## Sus scrofa TRMT6 – tRNA (adenine(58)-N(1))-methyltransferase non-catalytic subunit TRM6

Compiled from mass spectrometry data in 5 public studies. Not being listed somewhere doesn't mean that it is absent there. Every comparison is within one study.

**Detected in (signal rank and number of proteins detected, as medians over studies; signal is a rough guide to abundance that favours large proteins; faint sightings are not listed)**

  IPEC-J2 cells (Sus scrofa with Salmonella enterica) | #1200 of 2100 (1 study)
  anterior pituitary cells | #3200 of 6400 (1 study)
  pancreatic ductal organoids | #3700 of 8300 (1 study)
  pancreas | #4300 of 6500 (2 studies, 3800 to 4800)